Title: Danio rerio amacr, Alpha-methylacyl-CoA racemase

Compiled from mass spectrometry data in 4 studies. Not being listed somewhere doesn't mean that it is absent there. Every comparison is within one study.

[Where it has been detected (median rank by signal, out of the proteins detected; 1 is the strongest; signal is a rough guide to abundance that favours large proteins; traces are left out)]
liver  rank 580 of 5200 (1 study)
ventricle  rank 1200 of 5000 (1 study)
PAC2 cells  rank 1900 of 6400 (1 study)
atrium  rank 1700 of 5300 (1 study)
sperm  rank 3100 of 4700 (1 study)